Title: Homo sapiens TXNRD2 (Thioredoxin reductase 2, mitochondrial) (entries 1 to 228 of 684)

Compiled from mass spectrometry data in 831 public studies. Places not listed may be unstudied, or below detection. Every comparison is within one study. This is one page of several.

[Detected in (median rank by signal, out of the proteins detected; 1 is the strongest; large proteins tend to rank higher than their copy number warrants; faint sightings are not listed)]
  1321N1 cells	rank 640 of 11000 (1 study)
  left atrium	rank 510 of 5300 (1 study)
  acute myeloid leukemia cells	rank 570 of 4300 (1 study)
  right ventricle myocardium	rank 460 of 2600 (1 study)
  UPMM2 cells	rank 520 of 3000 (1 study)
  primary hepatocytes	rank 710 of 4900 (3 studies, 660 to 1000)
  left ventricle myocardium	rank 540 of 2700 (2 studies, 400 to 680)
  hepatocytes	rank 620 of 3500 (7 studies, 490 to 840)
  right atrium	rank 760 of 5200 (2 studies, 580 to 940)
  UPMM3 cells	rank 630 of 3200 (1 study)
  kidney tubulointerstitium	rank 940 of 6800 (1 study)
  left ventricle	rank 810 of 5000 (5 studies, 520 to 1600)
  liver spheroids	rank 700 of 3700 (2 studies, 670 to 720)
  cholangiocytes	rank 1100 of 7500 (1 study)
  hepatocyte spheroids	rank 720 of 3200 (3 studies, 720 to 830)
  liver	rank 890 of 4700 (20 studies, middle half 790 to 1200)
  UPMD2 cells	rank 730 of 3200 (1 study)
  differentiated neural progenitor cells	rank 1000 of 5900 (1 study)
  LNCaP cells	rank 980 of 5000 (8 studies, middle half 670 to 1500)
  sperm	rank 1000 of 5000 (5 studies, 950 to 2200)
  interventricular septum	rank 1000 of 5400 (1 study)
  adrenal gland	rank 1200 of 6300 (3 studies, 500 to 1200)
  metastatic pancreatic ductal adenocarcinoma tumor	rank 1200 of 7000 (1 study)
  differentiated neurons	rank 860 of 3200 (1 study)
  heart	rank 1000 of 4300 (2 studies, 710 to 1300)
  prostate cancer organoids	rank 1300 of 7100 (1 study)
  DAOY cells	rank 1300 of 7000 (1 study)
  nasal epithelium ALI culture (Homo sapiens with Severe acute respiratory syndrome coronavirus 2)	rank 1000 of 4300 (1 study)
  adrenal medulla	rank 790 of 2400 (1 study)
  mammary xenograft tumor (Homo sapiens with Mus musculus)	rank 1500 of 8100 (1 study)
  proximal tubular epithelial cells	rank 1300 of 6400 (1 study)
  HSC-6 cells	rank 960 of 3200 (1 study)
  CaOV3 cells	rank 1200 of 5000 (1 study)
  LGG275 astrocytoma cells	rank 1200 of 5300 (1 study)
  HT-29 cells	rank 1500 of 8000 (4 studies, 700 to 2000)
  kidney cortex	rank 1200 of 4600 (2 studies, 1100 to 1200)
  GSC456 glioblastoma stem cells	rank 1500 of 7000 (1 study)
  pancreas	rank 1200 of 4400 (4 studies, 990 to 3000)
  MDA-MB-435 cells	rank 800 of 2000 (1 study)
  placental villi (Homo sapiens with Zika virus)	rank 1000 of 3200 (1 study)
  DKFZ-BT66 cells	rank 1400 of 5700 (1 study)
  prostate	rank 1200 of 4700 (2 studies, 990 to 1500)
  kidney	rank 1000 of 3200 (7 studies, 320 to 1900)
  peripheral blood AML blasts	rank 1400 of 5500 (1 study)
  prostate tumor xenograft	rank 710 of 1500 (1 study)
  nasal epithelium ALI culture	rank 1200 of 4300 (1 study)
  granulosa cells	rank 1200 of 4000 (4 studies, 1100 to 1600)
  BT-474 cells	rank 1700 of 8000 (2 studies, 1500 to 1800)
  heart left ventricle	rank 1200 of 4300 (4 studies, 900 to 1500)
  QH cells	rank 1100 of 3500 (1 study)
  C-28/I2 cells	rank 1200 of 3800 (1 study)
  SU.86.86 cells	rank 1700 of 7900 (1 study)
  iPSC-derived retinal pigment epithelium	rank 1700 of 7600 (1 study)
  pancreatic neuroendocrine neoplasm	rank 1600 of 7000 (1 study)
  iPSC-derived macrophages	rank 1600 of 6400 (2 studies, 1300 to 1900)
  BE(2)-C cells	rank 1500 of 5400 (2 studies, 1200 to 1800)
  right atrial appendage	rank 1300 of 3900 (1 study)
  H460 cells	rank 1400 of 4800 (2 studies, 830 to 1900)
  Hep3B2.1-7 cells	rank 1600 of 6600 (1 study)
  glioblastoma primary cells	rank 1100 of 3200 (1 study)
  cerebellum	rank 1200 of 3700 (5 studies, 530 to 2100)
  SCaBER cells	rank 1500 of 5400 (1 study)
  C3A cells	rank 1200 of 3400 (1 study)
  VL-17A cells	rank 1600 of 6100 (1 study)
  placental villi	rank 1200 of 3200 (1 study)
  cerebral cortex	rank 1600 of 5500 (4 studies, 1200 to 1600)
  thoracic aorta	rank 1700 of 6800 (1 study)
  iPSC-derived microglia	rank 1700 of 6500 (3 studies, 1200 to 3900)
  placenta	rank 1100 of 2500 (1 study)
  occipital artery	rank 1400 of 4200 (1 study)
  NBL-S cells	rank 1300 of 3900 (1 study)
  22Rv1 cells	rank 1500 of 5100 (8 studies, middle half 880 to 1800)
  retinal pigment epithelium	rank 1800 of 7100 (1 study)
  monocytes (Homo sapiens with Zika virus)	rank 1200 of 2800 (1 study)
  cultured adipocytes	rank 1700 of 6000 (1 study)
  myocardium	rank 1200 of 2800 (1 study)
  thyroid	rank 1000 of 2200 (1 study)
  HEK293T cells (Homo sapiens with Severe acute respiratory syndrome coronavirus 2)	rank 1600 of 5200 (1 study)
  BT12 cells	rank 1100 of 2400 (1 study)
  KM12C cells	rank 1800 of 6800 (1 study)
  premotor cortex	rank 1400 of 3700 (1 study)
  internal thoracic artery endothelial cells	rank 1200 of 3000 (1 study)
  SW620 cells	rank 1900 of 6700 (4 studies, 1400 to 2700)
  left atrial appendage	rank 1100 of 2200 (1 study)
  endometrium	rank 1400 of 4000 (1 study)
  KM12SM cells	rank 1900 of 6700 (1 study)
  NIH:OVCAR-3 cells	rank 1600 of 4900 (1 study)
  prefrontal cortex	rank 2100 of 8500 (1 study)
  pancreatic islets	rank 1800 of 5800 (2 studies, 1400 to 2100)
  MCF7 and T47D cells	rank 2000 of 7400 (1 study)
  OCI-AML2 cells	rank 1700 of 5200 (2 studies, 1300 to 2100)
  HepaRG cells	rank 1100 of 2200 (2 studies, 860 to 1300)
  Kasumi-1 cells	rank 1600 of 4500 (3 studies, 1400 to 2400)
  iPSC-derived cardiomyocytes	rank 1800 of 6100 (4 studies, 1300 to 2700)
  skin tumor	rank 1900 of 6500 (1 study)
  A431 cells	rank 2100 of 7900 (3 studies, 1800 to 3400)
  K562 cells	rank 1800 of 5900 (23 studies, middle half 1300 to 2300)
  Huh7 cells	rank 2000 of 7400 (9 studies, middle half 1600 to 3200)
  mature monocyte-derived dendritic cells (Homo sapiens with human herpesvirus 1)	rank 1500 of 3800 (1 study)
  AML blasts	rank 1800 of 5800 (2 studies, 1600 to 2100)
  OVCAR-3 cells	rank 2200 of 8700 (2 studies, 1700 to 2800)
  bronchoalveolar lavage fluid	rank 1600 of 4600 (1 study)
  NCI-H660 cells	rank 2300 of 9500 (1 study)
  3D bone model	rank 1400 of 3300 (1 study)
  OV231 cells	rank 2000 of 7200 (1 study)
  cardiac organoids	rank 1800 of 5200 (2 studies, 1600 to 1900)
  MEL202 R625G-DEG cells	rank 2200 of 7900 (1 study)
  soleus muscle	rank 1700 of 4700 (2 studies, 1200 to 2200)
  H1688 cells	rank 1200 of 2200 (1 study)
  leukemic stem/progenitor cells	rank 2200 of 7800 (1 study)
  HaCaT cells	rank 1700 of 4900 (6 studies, 940 to 2900)
  mammary epithelial and breast cancer cell lines	rank 1600 of 4300 (1 study)
  ovarian tumor	rank 2100 of 7300 (3 studies, 1900 to 2900)
  NCI-H929 cells	rank 2300 of 8500 (1 study)
  OMM2.3 cells	rank 1400 of 3300 (1 study)
  SK-OV-3 cells	rank 1400 of 3300 (2 studies, 980 to 1900)
  valve interstitial cells	rank 2200 of 7600 (1 study)
  organotypic epidermis	rank 2100 of 6700 (1 study)
  mobilized peripheral blood CD34+ cells	rank 2300 of 8300 (1 study)
  OVSAHO cells	rank 1800 of 5000 (1 study)
  peripheral blood leukemia cells	rank 1900 of 5600 (3 studies, 1600 to 2200)
  TT cells	rank 2300 of 8100 (1 study)
  exocrine pancreas parenchyma	rank 2000 of 5900 (1 study)
  MCF10A cells	rank 2000 of 6300 (7 studies, 1300 to 4000)
  N/TERT-1 keratinocytes	rank 2100 of 6900 (1 study)
  dermal microvascular endothelial cells	rank 2100 of 6500 (1 study)
  liver metastasis	rank 2100 of 7000 (1 study)
  MDA-MB-468 cells	rank 2100 of 6700 (3 studies, 1700 to 2400)
  monocyte-derived macrophages	rank 1800 of 5000 (8 studies, middle half 1600 to 2600)
  temporal artery	rank 1700 of 4200 (1 study)
  entorhinal cortex	rank 1800 of 4800 (1 study)
  foreskin fibroblasts	rank 2200 of 7200 (1 study)
  sensorimotor cortex	rank 1500 of 3200 (1 study)
  KURAMOCHI cells	rank 1900 of 5100 (1 study)
  occipital cortex	rank 1600 of 3800 (1 study)
  HT-1080 cells	rank 2400 of 8200 (3 studies, 2100 to 3300)
  thyroid gland	rank 1700 of 4000 (1 study)
  MD55A3 cells	rank 2300 of 7700 (1 study)
  temporal cortex	rank 1800 of 4800 (2 studies, 1700 to 2000)
  SK-MEL-28 cells	rank 2800 of 11000 (1 study)
  trophectoderm-like cells	rank 2500 of 8600 (1 study)
  SaOS-2 cells	rank 2000 of 5400 (2 studies, 1400 to 2600)
  patient-derived glioblastoma cells	rank 1700 of 4100 (1 study)
  limbal epithelial stem cells	rank 1700 of 4100 (1 study)
  SK-N-BE(2) cells	rank 2200 of 6600 (2 studies, 2000 to 2400)
  brain	rank 1900 of 5100 (3 studies, 1800 to 2200)
  HepG2 cells	rank 2100 of 6000 (20 studies, middle half 1700 to 2600)
  Merkel cell carcinoma xenograft tumor (Homo sapiens with Mus musculus)	rank 2800 of 11000 (1 study)
  skeletal muscle	rank 1800 of 4200 (5 studies, 1200 to 2100)
  293T cells	rank 2000 of 5400 (2 studies, 1300 to 2700)
  skeletal muscle fibers	rank 1300 of 2300 (2 studies)
  urothelial cells	rank 2400 of 7500 (1 study)
  WM-266-4 cells	rank 1400 of 2500 (1 study)
  BT-20 cells	rank 2500 of 8100 (1 study)
  adipose tissue mast cells	rank 1500 of 3000 (1 study)
  peripheral blood leukocytes	rank 1800 of 4100 (1 study)
  HPAC cells	rank 2200 of 6100 (1 study)
  chronic lymphocytic leukemia cells	rank 1700 of 3800 (3 studies, 1300 to 1800)
  monocyte-derived mature dendritic cells (Homo sapiens with Human alphaherpesvirus 1)	rank 1700 of 3900 (1 study)
  SEM cells	rank 2500 of 8100 (1 study)
  bone marrow plasma cells	rank 2000 of 4900 (2 studies, 1400 to 2500)
  U1 cells (Homo sapiens with Human immunodeficiency virus 1)	rank 2300 of 6400 (1 study)
  coronary artery smooth muscle cells	rank 1700 of 3800 (1 study)
  nasal mucosa	rank 1800 of 4000 (1 study)
  fibroblasts (Homo sapiens with Human betaherpesvirus 5)	rank 2300 of 6900 (1 study)
  urothelial cells (Homo sapiens with BK polyomavirus)	rank 2500 of 7500 (1 study)
  MIA PaCa-2 cells	rank 2200 of 6100 (9 studies, middle half 1800 to 2500)
  tumor	rank 2200 of 6200 (1 study)
  lung	rank 2100 of 5300 (6 studies, 1500 to 3000)
  monocytes	rank 1500 of 2800 (3 studies, 980 to 1900)
  HL-60 cells	rank 2200 of 5700 (3 studies, 2100 to 3000)
  MOLM-13 cells	rank 2200 of 5800 (3 studies, 2000 to 2600)
  NCI-H2030 cells	rank 2100 of 5600 (2 studies, 1700 to 2600)
  CD34+ hematopoietic stem/progenitor cells	rank 2400 of 7000 (1 study)
  mature monocyte-derived dendritic cells (Homo sapiens with human herpesvirus 2)	rank 1800 of 3800 (1 study)
  MV4-11 cells	rank 2400 of 7000 (4 studies, 1900 to 3700)
  LP-1 cells	rank 2600 of 8100 (1 study)
  alveolar type 2 epithelial cells	rank 1500 of 2600 (1 study)
  THP-1 cells (Homo sapiens with Semliki Forest virus)	rank 2000 of 4900 (1 study)
  KMS-34 cells	rank 2000 of 4700 (1 study)
  ME-1 cells	rank 2200 of 5800 (1 study)
  craniopharyngioma	rank 1700 of 3600 (1 study)
  MDA-MB-415 cells	rank 1800 of 4000 (1 study)
  middle temporal gyrus	rank 1600 of 3200 (1 study)
  Huh7 cells (Homo sapiens with Severe acute respiratory syndrome coronavirus 2)	rank 2500 of 7600 (1 study)
  THP-1 cells	rank 2200 of 5900 (12 studies, middle half 1700 to 2900)
  cultured cancer cells	rank 2700 of 8300 (1 study)
  SK-MEL-2 cells	rank 2400 of 6600 (1 study)
  NCI-H1975 cells	rank 2200 of 5500 (2 studies, 1600 to 2700)
  parietal cortex	rank 1800 of 3700 (1 study)
  cervical squamous cell carcinoma cells	rank 2300 of 6300 (1 study)
  CA1 region of hippocampus	rank 2100 of 5300 (1 study)
  LS174T cells	rank 2300 of 6000 (1 study)
  lung adenocarcinoma cells	rank 2500 of 7100 (2 studies, 2400 to 2500)
  perirhinal cortex	rank 2100 of 4900 (1 study)
  intermediate monocytes	rank 1900 of 4100 (1 study)
  lung microvascular endothelial cells	rank 2000 of 4600 (1 study)
  monocyte-derived mature dendritic cells (Homo sapiens with Human alphaherpesvirus 2)	rank 1800 of 3900 (1 study)
  PEO1 cells	rank 2400 of 6300 (1 study)
  PSN1 cells	rank 2800 of 8900 (1 study)
  transplanted colon organoids	rank 2000 of 4700 (1 study)
  SW480 cells	rank 2600 of 7900 (5 studies, 2300 to 3100)
  LS180 cells	rank 3100 of 11000 (1 study)
  choroid plexus organoids	rank 2400 of 6300 (1 study)
  exocrine pancreas	rank 2300 of 5800 (2 studies, 1800 to 2700)
  substantia nigra	rank 2100 of 5000 (2 studies, 2000 to 2200)
  OMM2.5 cells	rank 1700 of 3400 (1 study)
  astrocytes	rank 2100 of 4800 (2 studies, 1600 to 2600)
  SiHa cells (Homo sapiens with Human papillomavirus type 16)	rank 1900 of 3900 (1 study)
  THP-1 macrophages	rank 2100 of 4900 (7 studies, 1700 to 3200)
  lung tumor	rank 2300 of 5700 (4 studies, 2000 to 3100)
  HEK293 cells	rank 2500 of 7000 (33 studies, middle half 1800 to 3000)
  EA.hy926 cells	rank 2700 of 7900 (2 studies, 1100 to 4200)
  skin mast cells	rank 1600 of 2900 (1 study)
  LS1034 cells	rank 2700 of 7900 (1 study)
  H1299 cells	rank 2600 of 7500 (2 studies, 1300 to 4000)
  mature monocyte-derived dendritic cells	rank 1900 of 3800 (1 study)
  dermis	rank 1500 of 2500 (2 studies, 1300 to 1800)
  H441 cells	rank 2700 of 7600 (3 studies, 2000 to 4400)
  SW480 and SW620 cells	rank 1900 of 3700 (1 study)
  monocyte-derived dendritic cells	rank 1400 of 2100 (1 study)
  pericytes	rank 2500 of 6500 (1 study)
  SK-MEL-147 cells	rank 2700 of 8000 (1 study)
  temporal lobe	rank 1900 of 3800 (1 study)
  T-REx-293 cells	rank 2600 of 7100 (2 studies, 1700 to 3500)
  THP-1 macrophages (Homo sapiens with Vaccinia virus)	rank 2600 of 7200 (1 study)
  HaCaT cells (Homo sapiens with Human alphaherpesvirus 1)	rank 2300 of 5800 (1 study)
  bladder cancer cell lines	rank 2200 of 4900 (1 study)